# VIT_04s0008g05010 DUF642 domain-containing protein, Vitis vinifera [F6H3T7]

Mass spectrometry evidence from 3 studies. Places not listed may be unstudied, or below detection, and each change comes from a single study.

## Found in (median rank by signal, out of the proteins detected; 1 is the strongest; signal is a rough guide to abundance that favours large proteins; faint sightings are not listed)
  berry skin (Vitis vinifera with Vitis berlandieri with Vitis riparia) — #3 of 1000 (1 study)
  berry mesocarp — #7 of 1400 (1 study)
  berry skin — #8 of 1000 (1 study)
  leaf petiole — #26 of 3900 (1 study)
  berry skin (Vitis vinifera with Vitis labrusca) — #16 of 820 (1 study)
  leaf petiole (Vitis vinifera with Grapevine red blotch virus) — #68 of 4000 (1 study)